Title: Mus musculus Lars1 (Leucine--tRNA ligase, cytoplasmic) (entries 1 to 239 of 479)

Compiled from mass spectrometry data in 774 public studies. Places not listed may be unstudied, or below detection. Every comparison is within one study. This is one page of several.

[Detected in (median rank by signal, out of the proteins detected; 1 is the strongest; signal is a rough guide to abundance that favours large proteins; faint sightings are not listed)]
• NSC-34 cells	rank 46 of 6300 (1 study)
• LLC cells	rank 68 of 5500 (1 study)
• N9 microglia	rank 82 of 6300 (1 study)
• B16-F10 cells	rank 120 of 7400 (1 study)
• B16 cells	rank 110 of 5600 (1 study)
• reticulocytes	rank 65 of 2000 (1 study)
• lung fibroblasts	rank 120 of 7100 (1 study)
• lymph node T cells	rank 120 of 7000 (1 study)
• cortical neurons (Mus musculus with West Nile virus)	rank 150 of 4800 (1 study)
• gastruloids	rank 160 of 5000 (1 study)
• LM3 cells	rank 180 of 5800 (1 study)
• spinal cord neural stem cells	rank 200 of 5400 (1 study)
• E0771 cells	rank 210 of 6000 (1 study)
• fibroblasts	rank 220 of 6400 (2 studies, 170 to 270)
• lens fiber cells	rank 140 of 2300 (1 study)
• Th2 cells	rank 240 of 7200 (2 studies, 110 to 370)
• embryo head	rank 250 of 7400 (1 study)
• muscle satellite cells	rank 160 of 2700 (1 study)
• retinal progenitor cells	rank 220 of 4700 (1 study)
• spermatocytes	rank 270 of 7000 (1 study)
• iKras PDAC cells	rank 240 of 5100 (1 study)
• spermatogonia	rank 280 of 5900 (2 studies, 160 to 400)
• KPK cells	rank 220 of 3700 (1 study)
• neocortex	rank 270 of 5100 (1 study)
• Ba/F3 cells	rank 260 of 4900 (3 studies, 190 to 300)
• activated B cells	rank 360 of 7800 (2 studies, 350 to 360)
• NCU10K cells	rank 240 of 3600 (1 study)
• pluripotent stem cells	rank 340 of 7000 (1 study)
• CLU177 cells	rank 260 of 4100 (1 study)
• pericytes	rank 290 of 5000 (1 study)
• blood progenitor cells	rank 390 of 8300 (1 study)
• lens	rank 250 of 3100 (2 studies, 170 to 320)
• activated CD4+ T cells	rank 300 of 4600 (2 studies, 290 to 320)
• cancer-associated fibroblasts	rank 340 of 5500 (1 study)
• kidney medullary cells	rank 300 of 4200 (1 study)
• MH22a cells	rank 370 of 6300 (1 study)
• embryonic stem cells	rank 340 of 4900 (26 studies, middle half 180 to 600)
• pancreatic cancer organoids	rank 360 of 5100 (1 study)
• RAW264.7 cells	rank 370 of 4900 (5 studies, 160 to 480)
• Th17 cells	rank 360 of 4600 (2 studies, 280 to 450)
• Hoxb8-FL cells	rank 280 of 2600 (1 study)
• dorsal root ganglion	rank 480 of 7900 (3 studies, 150 to 500)
• skin fibroblasts	rank 400 of 5400 (1 study)
• cytotoxic T cells	rank 440 of 6600 (5 studies, 280 to 460)
• activated splenocytes	rank 400 of 5000 (1 study)
• lacrimal gland	rank 220 of 1500 (1 study)
• head	rank 440 of 5800 (1 study)
• MEF cells	rank 420 of 5100 (1 study)
• submandibular gland	rank 370 of 3900 (1 study)
• IMG microglial cells	rank 520 of 7700 (2 studies, 480 to 560)
• corpus callosum	rank 430 of 5100 (2 studies, 220 to 650)
• preCFU-E bone marrow progenitors	rank 400 of 4400 (1 study)
• reprogrammed hepatocytes	rank 380 of 3800 (1 study)
• TtT/GF cells	rank 280 of 2000 (1 study)
• KP-1 cells	rank 380 of 3600 (1 study)
• hepatocellular carcinoma tumor	rank 210 of 1100 (1 study)
• spinal cord stem cell cultures	rank 450 of 4900 (1 study)
• osteoclasts	rank 390 of 3400 (1 study)
• CT26 cells	rank 310 of 2100 (1 study)
• BV-2 cells	rank 520 of 6000 (5 studies, 150 to 1000)
• CGR8 cells	rank 540 of 6000 (1 study)
• neural stem cells	rank 420 of 3600 (4 studies, 340 to 670)
• embryonic fibroblasts	rank 490 of 4800 (26 studies, middle half 320 to 570)
• mIMCD-3 cells	rank 500 of 5100 (2 studies, 140 to 860)
• NIH-3T3 cells	rank 460 of 4300 (9 studies, middle half 370 to 520)
• neuroblastoma tumor	rank 650 of 8200 (2 studies, 550 to 750)
• pancreas	rank 600 of 7000 (3 studies, 210 to 700)
• C2C12 cells	rank 560 of 6100 (2 studies, 480 to 650)
• preosteoclasts	rank 550 of 5600 (1 study)
• round spermatids	rank 570 of 6100 (2 studies, 440 to 710)
• MPC3 cells	rank 370 of 2500 (1 study)
• Pfa1 cells	rank 470 of 4100 (1 study)
• colon (Mus musculus with Citrobacter rodentium)	rank 510 of 4700 (1 study)
• neural progenitor cells	rank 510 of 4600 (2 studies, 470 to 540)
• cortical astrocytes	rank 460 of 3900 (2 studies, 220 to 700)
• cortical neurons	rank 520 of 4900 (9 studies, middle half 330 to 750)
• BMA3.1A7 cells	rank 570 of 5500 (1 study)
• tenocytes	rank 610 of 6200 (1 study)
• RAW264.7 cells (Mus musculus with Streptococcus suis)	rank 410 of 2800 (1 study)
• thalamus	rank 740 of 8800 (1 study)
• T-cell blasts	rank 500 of 4100 (1 study)
• lung adenocarcinoma cells	rank 590 of 5500 (1 study)
• CD8+ T cells	rank 650 of 6500 (14 studies, middle half 360 to 940)
• preMegE bone marrow progenitors	rank 520 of 4200 (1 study)
• γδT17 cells	rank 640 of 6100 (1 study)
• colon epithelial cells	rank 560 of 4700 (5 studies, 320 to 1800)
• Paneth cells (Mus musculus with Salmonella enterica)	rank 560 of 4600 (1 study)
• AML12 cells	rank 620 of 5600 (2 studies, 590 to 650)
• sublingual gland	rank 520 of 3900 (1 study)
• AML cells	rank 630 of 5600 (1 study)
• lung tumor-derived cells	rank 360 of 1800 (1 study)
• Paneth cells	rank 580 of 4600 (1 study)
• lineage-negative bone marrow cells	rank 540 of 4000 (1 study)
• testis	rank 660 of 5900 (7 studies, 410 to 1500)
• MutuDC cells	rank 700 of 6400 (1 study)
• gastric epithelial cells	rank 580 of 4400 (1 study)
• glomeruli	rank 870 of 9700 (1 study)
• intestinal organoids	rank 610 of 4600 (3 studies, 380 to 640)
• embryo	rank 680 of 5400 (2 studies, 350 to 1000)
• J774A.1 cells	rank 540 of 3200 (2 studies, 240 to 830)
• small cell lung cancer cells	rank 730 of 5700 (1 study)
• primary myoblasts	rank 680 of 5000 (2 studies, 560 to 810)
• late 2-cell embryo	rank 700 of 5200 (2 studies, 490 to 910)
• diaphragm	rank 770 of 6100 (1 study)
• natural killer cells	rank 670 of 4600 (2 studies, 550 to 790)
• large intestine	rank 850 of 7300 (1 study)
• J774A.1 cells (Mus musculus with Mycobacterium smegmatis)	rank 210 of 430 (1 study)
• MII oocytes	rank 720 of 5200 (3 studies, 600 to 930)
• bone marrow pro/pre-B cells	rank 660 of 4200 (1 study)
• Neuro-2a cells	rank 740 of 5200 (4 studies, 420 to 840)
• T cells	rank 800 of 6100 (3 studies, 790 to 1100)
• bEnd.3 cells	rank 750 of 5300 (2 studies, 590 to 900)
• forebrain	rank 900 of 7600 (1 study)
• forebrain excitatory neurons	rank 710 of 4700 (1 study)
• hematopoietic progenitor cells	rank 860 of 6600 (1 study)
• podocytes	rank 790 of 5500 (2 studies, 420 to 1200)
• late 1-cell embryo	rank 790 of 5200 (2 studies, 540 to 1000)
• germinal vesicle oocytes	rank 670 of 3800 (2 studies, 300 to 1000)
• granulosa cells	rank 620 of 3200 (1 study)
• hematopoietic stem cells	rank 770 of 4900 (2 studies, 510 to 1000)
• calvarial osteoblasts	rank 770 of 4800 (1 study)
• sperm	rank 750 of 4600 (2 studies, 620 to 880)
• back skin	rank 670 of 3600 (1 study)
• Pfa1 embryonic fibroblasts	rank 490 of 1900 (1 study)
• lung tumor	rank 800 of 5000 (2 studies, 340 to 1200)
• mixed forebrain culture	rank 650 of 3300 (1 study)
• pulmonary artery smooth muscle cells	rank 530 of 2200 (1 study)
• pancreatic islets	rank 870 of 5700 (6 studies, 400 to 1100)
• alveolar type 2 cells	rank 700 of 3700 (1 study)
• hippocampal neurons	rank 980 of 7300 (2 studies, 830 to 1100)
• bone marrow monocytes	rank 740 of 4100 (1 study)
• cortical projection neurons	rank 440 of 1400 (1 study)
• spleen	rank 950 of 6600 (11 studies, middle half 730 to 1100)
• MIN6 cells	rank 880 of 5600 (2 studies, 410 to 1400)
• CD4+ T cells	rank 960 of 6600 (8 studies, middle half 810 to 1200)
• C2C12 myoblasts	rank 490 of 1700 (1 study)
• distal colon	rank 930 of 6000 (1 study)
• liver sinusoidal endothelial cells	rank 980 of 6500 (1 study)
• proximal colon	rank 940 of 5900 (1 study)
• muscle	rank 720 of 3500 (2 studies, 610 to 830)
• blastocyst	rank 840 of 4300 (4 studies, 700 to 920)
• lymph node fibroblastic reticular cells	rank 670 of 2800 (1 study)
• thymus	rank 1100 of 7800 (3 studies, 470 to 1200)
• ileum	rank 800 of 3800 (2 studies, 750 to 850)
• C2C12 myotubes	rank 790 of 3700 (4 studies, 610 to 1200)
• fetal liver HSPCs	rank 800 of 3800 (1 study)
• intestinal crypts	rank 810 of 3800 (2 studies, 680 to 940)
• immortalized macrophages	rank 780 of 3400 (2 studies, 410 to 1200)
• primary neurons	rank 1300 of 9200 (1 study)
• pancreatic epithelial cells	rank 980 of 5400 (1 study)
• prefrontal cortex	rank 1000 of 5600 (4 studies, 490 to 1000)
• colon epithelium (Mus musculus with Citrobacter rodentium)	rank 1100 of 6300 (1 study)
• activated T cells	rank 640 of 2300 (1 study)
• spleen B cells	rank 1000 of 5900 (2 studies, 1000 to 1100)
• alveolar macrophages	rank 860 of 4000 (1 study)
• rectus femoris muscle	rank 700 of 2700 (1 study)
• ileum (Mus musculus with Schistosoma mansoni)	rank 450 of 1100 (1 study)
• leukemia stem cells	rank 1100 of 6100 (2 studies, 700 to 1400)
• immortalized bone marrow-derived macrophages	rank 910 of 4400 (5 studies, 420 to 1100)
• forepaw	rank 820 of 3500 (1 study)
• cardiomyocytes	rank 880 of 3900 (2 studies, 630 to 1100)
• bone marrow	rank 960 of 4400 (4 studies, 380 to 1200)
• embryonic cerebral cortex	rank 1100 of 6200 (2 studies, 1100 to 1200)
• naive CD4+ T cells	rank 890 of 3800 (3 studies, 600 to 960)
• B cells	rank 1100 of 6000 (3 studies, 200 to 1100)
• cortico-hippocampal neurons	rank 890 of 3800 (1 study)
• cardiac endothelial cells	rank 670 of 2100 (1 study)
• Hepa 1-6 cells	rank 1300 of 7800 (1 study)
• hippocampal slice culture	rank 610 of 1800 (1 study)
• gonadal adipose tissue	rank 1200 of 6400 (1 study)
• pre-B cells	rank 800 of 3000 (2 studies, 280 to 1300)
• hepatoma cells	rank 1400 of 8600 (1 study)
• colon	rank 860 of 3400 (11 studies, middle half 580 to 1300)
• Hoxb8 progenitor cells	rank 1000 of 4800 (1 study)
• bone marrow neutrophils	rank 940 of 4000 (3 studies, 740 to 1800)
• hepatocytes	rank 950 of 3900 (5 studies, 270 to 2700)
• 3T3-L1 adipocytes	rank 820 of 3000 (1 study)
• Y1 cells	rank 890 of 3400 (1 study)
• neural retina	rank 1200 of 6200 (2 studies, 1100 to 1300)
• lung	rank 1200 of 6000 (16 studies, middle half 920 to 1800)
• Hoxb8-derived macrophages	rank 1100 of 5100 (2 studies, 1000 to 1200)
• blood basophils	rank 940 of 3700 (1 study)
• tail tendon	rank 750 of 2300 (1 study)
• bone marrow-derived macrophages	rank 930 of 3600 (13 studies, middle half 630 to 1200)
• cardiac outflow tract	rank 1200 of 6200 (1 study)
• kidney glomerulus	rank 1500 of 8800 (1 study)
• paw skin	rank 1300 of 6900 (2 studies, 1200 to 1500)
• lung neutrophils	rank 1000 of 4000 (2 studies, 830 to 1200)
• cortical cultures (Mus musculus with Human alphaherpesvirus 1)	rank 1000 of 4100 (1 study)
• cultured hippocampal neurons	rank 1100 of 4400 (1 study)
• right atrium	rank 1200 of 5500 (2 studies, 1100 to 1300)
• heart left ventricle	rank 1100 of 4600 (4 studies, 460 to 1500)
• peritoneal exudate cells	rank 1100 of 4700 (1 study)
• left atrium	rank 1200 of 5300 (2 studies, 1100 to 1300)
• spinal cord macrophages	rank 1500 of 8400 (1 study)
• small intestine	rank 1200 of 5200 (3 studies, 420 to 1500)
• liver	rank 1200 of 4800 (82 studies, middle half 770 to 1400)
• cerebral cortex	rank 1100 of 4500 (15 studies, middle half 890 to 1600)
• macrophages	rank 1300 of 5500 (2 studies, 950 to 1600)
• peritoneal mast cells	rank 1200 of 4700 (1 study)
• brain	rank 1200 of 5100 (39 studies, middle half 860 to 1900)
• aortic arch	rank 710 of 1700 (1 study)
• muscle-tendon junction	rank 1000 of 3400 (1 study)
• GT1-7 cells	rank 1100 of 3700 (1 study)
• pancreatic cancer cells	rank 1500 of 7100 (1 study)
• 8-cell embryo	rank 770 of 1900 (4 studies, 730 to 830)
• ovary	rank 1500 of 6900 (2 studies, 920 to 2100)
• stomach	rank 1600 of 7700 (3 studies, 760 to 1700)
• liver endothelial cells	rank 1200 of 4100 (1 study)
• jejunum	rank 1300 of 5400 (3 studies, 1000 to 2200)
• cecum	rank 1200 of 4200 (1 study)
• skin	rank 960 of 2700 (3 studies, 670 to 1400)
• morula	rank 910 of 2400 (4 studies, 780 to 1500)
• cortical cultures	rank 1200 of 4200 (1 study)
• midbrain	rank 1300 of 5100 (1 study)
• skeletal muscle	rank 1100 of 3600 (13 studies, middle half 990 to 1400)
• medial prefrontal cortex	rank 920 of 2400 (1 study)
• cortical thymic epithelial cells	rank 1000 of 2900 (1 study)
• LSK hematopoietic stem and progenitor cells	rank 730 of 1500 (1 study)
• 4-cell embryo	rank 850 of 2000 (3 studies, 750 to 900)
• 2-cell embryo	rank 820 of 1800 (2 studies, 720 to 910)
• RIL-175 cells	rank 830 of 1900 (1 study)
• intestinal crypt (Paneth cell-enriched)	rank 600 of 1000 (1 study)
• kidney	rank 1500 of 5800 (20 studies, middle half 940 to 1900)
• naive CD8+ T cells	rank 1300 of 4700 (2 studies)
• Purkinje cells	rank 990 of 2600 (1 study)
• monocytic MDSCs	rank 830 of 1900 (1 study)
• cultured microglia	rank 1600 of 7000 (1 study)
• left ventricle	rank 1400 of 4800 (5 studies, 1200 to 1800)
• small intestine epithelium	rank 1300 of 4200 (2 studies, 1100 to 1400)
• primary hepatocytes	rank 1400 of 4900 (2 studies, 1300 to 1500)
• 1-cell embryo	rank 890 of 2000 (2 studies, 800 to 970)
• dorsal root ganglion macrophages	rank 850 of 1900 (1 study)
• mast cells	rank 1600 of 6600 (1 study)
• blood myeloid cells	rank 1500 of 6000 (1 study)
• prostate	rank 1100 of 3100 (2 studies, 880 to 1300)
• ear dermis	rank 890 of 2000 (1 study)
• retina	rank 1200 of 3800 (12 studies, middle half 840 to 1600)
• blood plasma	rank 850 of 1700 (2 studies, 270 to 1400)